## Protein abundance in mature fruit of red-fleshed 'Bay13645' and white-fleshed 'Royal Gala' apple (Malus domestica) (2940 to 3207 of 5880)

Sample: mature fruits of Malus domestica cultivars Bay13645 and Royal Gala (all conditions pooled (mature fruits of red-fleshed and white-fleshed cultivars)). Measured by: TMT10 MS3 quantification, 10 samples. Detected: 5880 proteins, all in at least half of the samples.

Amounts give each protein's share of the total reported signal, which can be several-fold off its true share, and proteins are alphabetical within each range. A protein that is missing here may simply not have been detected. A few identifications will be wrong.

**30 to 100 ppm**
Symbol	Description
A6XB67	Malic enzyme
DVH24_000524	Translation initiation factor eIF2B subunit alpha
DVH24_001137	Protein kinase domain-containing protein
DVH24_001360	Aminomethyltransferase folate-binding domain-containing protein
DVH24_001493	Isopropylmalate dehydrogenase-like domain-containing protein
DVH24_001597	RRM domain-containing protein
DVH24_002054	Galacturonokinase
DVH24_002124	Subtilisin-like protease fibronectin type-III domain-containing protein
DVH24_002944	MsrB domain-containing protein
DVH24_003287	Ribosomal protein/NADH dehydrogenase domain-containing protein
DVH24_003382	Ubiquitin thioesterase OTU
DVH24_003579	Trafficking protein particle complex subunit 11 domain-containing protein
DVH24_004083	Mitochondrial pyruvate carrier
DVH24_004230	Phytocyanin domain-containing protein
DVH24_004997	pyridoxal kinase
DVH24_005000	TFIIB-type domain-containing protein
DVH24_005095	Uncharacterized protein
DVH24_005282	Uncharacterized protein
DVH24_005567	Expp1 protein
DVH24_006182	fructose-bisphosphatase
DVH24_007564	Uncharacterized protein
DVH24_007715	FAD synthase
DVH24_007875	Thioredoxin domain-containing protein
DVH24_008181	V-type proton ATPase subunit E
DVH24_008207	NAB domain-containing protein
DVH24_008312	HpcH/HpaI aldolase/citrate lyase domain-containing protein
DVH24_008313	Metal-dependent protein hydrolase
DVH24_008716	Glycosyl transferase family 3 domain-containing protein
DVH24_008854	Uncharacterized protein
DVH24_009139	phosphoethanolamine N-methyltransferase
DVH24_009178	EF-hand domain-containing protein
DVH24_009577	Uncharacterized protein
DVH24_010515	Suppressor of forked domain-containing protein
DVH24_011070	Protein argonaute 2-like
DVH24_011205	3-hydroxyisobutyrate dehydrogenase
DVH24_011417	Dihydroorotate dehydrogenase (quinone), mitochondrial
DVH24_011552	PSP proline-rich domain-containing protein
DVH24_012336	Uncharacterized protein
DVH24_012434	Alpha/beta hydrolase fold-3 domain-containing protein
DVH24_012451	Vacuolar import/degradation Vid27 C-terminal domain-containing protein
DVH24_012734	NAD(P)-binding domain-containing protein
DVH24_012931	MHD domain-containing protein
DVH24_013708	Malate dehydrogenase
DVH24_014010	3-hydroxyisobutyryl-CoA hydrolase
DVH24_014073	Methionine aminopeptidase
DVH24_014991	GOLD domain-containing protein
DVH24_015106	Lon protease homolog, mitochondrial
DVH24_015300	Cysteine synthase
DVH24_015528	Uncharacterized protein
DVH24_016490	Chlorophyll a-b binding protein, chloroplastic
DVH24_016726	Protein CutA, chloroplastic
DVH24_017205	Mediator of RNA polymerase II transcription subunit 16
DVH24_017437	Coatomer subunit zeta
DVH24_017543	Peptidase M16 N-terminal domain-containing protein
DVH24_017934	Aldehyde dehydrogenase domain-containing protein
DVH24_018162	threonine synthase
DVH24_018737	Uncharacterized protein
DVH24_018854	K Homology domain-containing protein
DVH24_018895	60S acidic ribosomal protein P3
DVH24_019285	Protein kinase domain-containing protein
DVH24_020393	MI domain-containing protein
DVH24_020734	Protein TIC 22, chloroplastic
DVH24_021413	Ribosomal protein L14
DVH24_022059	phenylalanine--tRNA ligase
DVH24_022217	Ig-like domain-containing protein
DVH24_023208	Uncharacterized protein
DVH24_023425	CCR4-NOT transcription complex subunit 3
DVH24_024391	Lipoyl-binding domain-containing protein
DVH24_024487	RRM domain-containing protein
DVH24_024891	RING-type E3 ubiquitin transferase
DVH24_024940	K Homology domain-containing protein
DVH24_024985	Sigma 54 modulation/S30EA ribosomal protein C-terminal domain-containing protein
DVH24_025256	Large ribosomal subunit protein uL3m
DVH24_025274	S-adenosylmethionine synthase
DVH24_026453	Pentacotripeptide-repeat region of PRORP domain-containing protein
DVH24_026470	F-box domain-containing protein
DVH24_026681	PI31 proteasome regulator N-terminal domain-containing protein
DVH24_026853	phosphatidate phosphatase
DVH24_026913	Alpha-1,3/1,6-mannosyltransferase ALG2
DVH24_027144	Elongation factor Tu
DVH24_027270	Exocyst complex component
DVH24_028163	Endoplasmic reticulum transmembrane protein
DVH24_028459	Mitochondrial carrier protein
DVH24_028515	Cytochrome b561 and DOMON domain-containing protein
DVH24_028786	Rho termination factor-like N-terminal domain-containing protein
DVH24_029066	Transmembrane protein
DVH24_029428	Fe2OG dioxygenase domain-containing protein
DVH24_029730	ferredoxin--NADP(+) reductase
DVH24_029801	peroxidase
DVH24_030276	Omega-hydroxypalmitate O-feruloyl transferase
DVH24_030521	Ribosome maturation protein SBDS
DVH24_031017	Lumazine-binding domain-containing protein
DVH24_031201	Small ribosomal subunit protein uS15c
DVH24_031242	Prephenate/arogenate dehydrogenase domain-containing protein
DVH24_031765	UspA domain-containing protein
DVH24_031783	Enoyl reductase (ER) domain-containing protein
DVH24_031822	Ferredoxin-thioredoxin reductase catalytic chain, chloroplastic
DVH24_032092	Hexosyltransferase
DVH24_032825	UBC core domain-containing protein
DVH24_032867	Triosephosphate isomerase
DVH24_033163	Serine carboxypeptidase-like 45
DVH24_033181	UDP-glucose:glycoprotein glucosyltransferase
DVH24_033244	GOLD domain-containing protein
DVH24_033557	carbonic anhydrase
DVH24_033737	T-complex protein 1 subunit epsilon
DVH24_033858	GTP cyclohydrolase II/3,4-dihydroxy-2-butanone 4-phosphate synthase
DVH24_033983	SAP domain-containing protein
DVH24_034170	Protein transport protein SEC23
DVH24_035087	Annexin
DVH24_035500	Stachyose synthase
DVH24_035617	Secretory carrier-associated membrane protein
DVH24_036421	glutamate--tRNA ligase
DVH24_036893	Cytochrome P450
DVH24_036927	glutamine--fructose-6-phosphate transaminase (isomerizing)
DVH24_037152	type II protein arginine methyltransferase
DVH24_037180	Nucleotidyl transferase domain-containing protein
DVH24_037853	Dihydrolipoamide acetyltransferase component of pyruvate dehydrogenase complex
DVH24_038034	DUF538 domain-containing protein
DVH24_039284	Ubiquitin carboxyl-terminal hydrolase
DVH24_039470	Ribonucleoside-diphosphate reductase
DVH24_039790	CBS domain-containing protein
DVH24_040471	Dihydrolipoamide acetyltransferase component of pyruvate dehydrogenase complex
DVH24_041401	PPM-type phosphatase domain-containing protein
DVH24_041754	Sugar phosphate transporter domain-containing protein
DVH24_041845	Uncharacterized protein
DVH24_042098	RNA helicase
NBP35	Cytosolic Fe-S cluster assembly factor NBP35
PhR4	Phenylpropene reductase 4
XET02	Xyloglucan endotransglucosylase/hydrolase

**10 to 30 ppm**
Gene	Protein
A0A678V3S1	Xyloglucanase iInhibitor-like protein
APX	L-ascorbate peroxidase
DVH24_000043	NAD-dependent epimerase/dehydratase domain-containing protein
DVH24_000048	Uncharacterized protein
DVH24_000376	Nucleosome assembly protein 1
DVH24_000748	Elongation factor 1-alpha
DVH24_001375	FAD/NAD(P)-binding domain-containing protein
DVH24_002211	glycerol-1-phosphatase
DVH24_003119	PPM-type phosphatase domain-containing protein
DVH24_003589	Beta-glucosidase
DVH24_003608	Uncharacterized protein
DVH24_003836	MIF4G domain-containing protein
DVH24_004666	Glycosyltransferase
DVH24_005119	18 kDa seed maturation protein
DVH24_005232	Large ribosomal subunit protein uL22c
DVH24_005732	Uncharacterized protein
DVH24_005969	Thioredoxin domain-containing protein
DVH24_006164	UspA domain-containing protein
DVH24_006235	Alkaline/neutral invertase
DVH24_006432	BRCT domain-containing protein
DVH24_006526	Annexin
DVH24_006587	Ancestral coatomer element 1 Sec16/Sec31 domain-containing protein
DVH24_007171	Protein HGH1 homolog
DVH24_007676	Uncharacterized protein
DVH24_007839	ATP-dependent Clp protease proteolytic subunit
DVH24_008013	Tryptophan synthase beta chain-like PALP domain-containing protein
DVH24_008055	tyrosine--tRNA ligase
DVH24_008156	AAA+ ATPase domain-containing protein
DVH24_008282	Importin N-terminal domain-containing protein
DVH24_008555	Nucleoside diphosphate kinase
DVH24_008937	X8 domain-containing protein
DVH24_009087	Dipeptide epimerase
DVH24_009613	Uncharacterized protein
DVH24_010137	Alpha-1,3-mannosyl-glycoprotein 2-beta-N-acetylglucosaminyltransferase
DVH24_010592	50S ribosomal protein L10, chloroplastic
DVH24_011064	Zinc finger ZPR1-type domain-containing protein
DVH24_011296	alpha-1,2-Mannosidase
DVH24_011338	PDZ domain-containing protein
DVH24_011353	Eukaryotic translation initiation factor 4E-1
DVH24_011432	Uncharacterized protein
DVH24_011652	FYVE-type domain-containing protein
DVH24_012076	Cysteinyl-tRNA synthetase
DVH24_012092	SNRNP25 ubiquitin-like domain-containing protein
DVH24_012284	L-arabinokinase
DVH24_012717	Guanine nucleotide-binding protein alpha subunit
DVH24_013595	non-specific serine/threonine protein kinase
DVH24_014062	Golgi SNAP receptor complex member 1
DVH24_014589	Short-chain dehydrogenase/reductase
DVH24_014608	C2 domain-containing protein
DVH24_015174	Histone H2A
DVH24_015407	EF-hand domain-containing protein
DVH24_015725	ACB domain-containing protein
DVH24_015886	DOG1 domain-containing protein
DVH24_016036	Ubiquitin carboxyl-terminal hydrolase
DVH24_017136	Vacuolar protein sorting-associated protein 28 homolog
DVH24_017442	Uncharacterized protein
DVH24_017636	Calcineurin-like phosphoesterase domain-containing protein
DVH24_017951	cyclin-dependent kinase
DVH24_017952	Uncharacterized protein
DVH24_018100	Uncharacterized protein
DVH24_018222	Subtilisin-like protease fibronectin type-III domain-containing protein
DVH24_018226	Serine aminopeptidase S33 domain-containing protein
DVH24_019294	Trafficking protein particle complex subunit 8
DVH24_019625	Nuclear pore protein
DVH24_019640	Eukaryotic translation initiation factor 3 subunit E
DVH24_019950	Plectin/eS10 N-terminal domain-containing protein
DVH24_019966	Serine/threonine-protein phosphatase
DVH24_020096	Prostaglandin E synthase 2
DVH24_020136	Methyltransferase type 11 domain-containing protein
DVH24_020186	Mitogen-activated protein kinase
DVH24_021667	CBS domain-containing protein
DVH24_022511	FAD-binding FR-type domain-containing protein
DVH24_022521	Fibrillarin
DVH24_023175	Uncharacterized protein
DVH24_023606	UDENN domain-containing protein
DVH24_023612	Peptidase A1 domain-containing protein
DVH24_023694	Pentacotripeptide-repeat region of PRORP domain-containing protein
DVH24_024958	Molybdate-anion transporter
DVH24_025550	Protein kinase domain-containing protein
DVH24_025824	Haloacid dehalogenase-like hydrolase domain-containing protein Sgpp
DVH24_026248	HMA domain-containing protein
DVH24_026349	RPW8 domain-containing protein
DVH24_026537	Proteasome subunit beta
DVH24_026952	non-specific serine/threonine protein kinase
DVH24_027230	methenyltetrahydrofolate cyclohydrolase
DVH24_027530	Transmembrane 9 superfamily member
DVH24_027545	non-specific serine/threonine protein kinase
DVH24_028681	Uncharacterized protein
DVH24_028772	NECAP PHear domain-containing protein
DVH24_028887	DUF668 domain-containing protein
DVH24_028913	inositol-1,3,4-trisphosphate 5/6-kinase
DVH24_029077	PB1 domain-containing protein
DVH24_029441	Beta-galactosidase
DVH24_030849	50S ribosomal protein L1
DVH24_031286	SHSP domain-containing protein
DVH24_031401	N-acetyltransferase domain-containing protein
DVH24_031700	GHMP kinase N-terminal domain-containing protein
DVH24_032440	threonine--tRNA ligase
DVH24_033095	50S ribosomal protein L21, chloroplastic
DVH24_033520	Geranylgeranyl transferase type-2 subunit alpha
DVH24_033833	Mitochondrial import receptor subunit TOM20
DVH24_034362	ATP-dependent Clp protease proteolytic subunit
DVH24_034493	Triosephosphate isomerase
DVH24_034558	Phospholipase-like protein
DVH24_034621	Probable alanine--tRNA ligase, chloroplastic
DVH24_034677	Uncharacterized protein
DVH24_034913	signal-recognition-particle GTPase
DVH24_035725	alpha,alpha-trehalose-phosphate synthase (UDP-forming)
DVH24_036562	PUA domain-containing protein
DVH24_036668	glucan endo-1,3-beta-D-glucosidase
DVH24_036669	Glutathione synthetase
DVH24_037214	RING-type domain-containing protein
DVH24_037467	V-type proton ATPase subunit C
DVH24_037483	non-specific serine/threonine protein kinase
DVH24_037537	Endoplasmic reticulum vesicle transporter C-terminal domain-containing protein
DVH24_037792	Uncharacterized protein
DVH24_038225	Uncharacterized protein
DVH24_038316	Uncharacterized protein
DVH24_038487	Peptidyl-prolyl cis-trans isomerase
DVH24_038544	Proliferating cell nuclear antigen
DVH24_038723	Cupin type-1 domain-containing protein
DVH24_039143	Late embryogenesis abundant protein LEA-2 subgroup domain-containing protein
DVH24_039152	Histone deacetylase domain-containing protein
DVH24_039668	non-specific serine/threonine protein kinase
DVH24_039906	TMPIT-like protein
DVH24_039950	Uncharacterized protein
DVH24_040378	Sulfhydryl oxidase
DVH24_040544	CYTH domain-containing protein
DVH24_040723	BHLH domain-containing protein
DVH24_040983	Vinorine synthase-like
DVH24_041009	Uncharacterized protein
DVH24_041023	Uncharacterized protein
DVH24_041162	Nucleotide exchange factor Fes1 domain-containing protein
DVH24_041268	Prefoldin subunit 3
DVH24_041774	Translation initiation factor IF2/IF5 domain-containing protein
DVH24_042583	FAM91 N-terminal domain-containing protein
FKBP16-3	peptidylprolyl isomerase
Hsp1	Low molecular weight heat shock protein
rps16	30S ribosomal protein S16, chloroplastic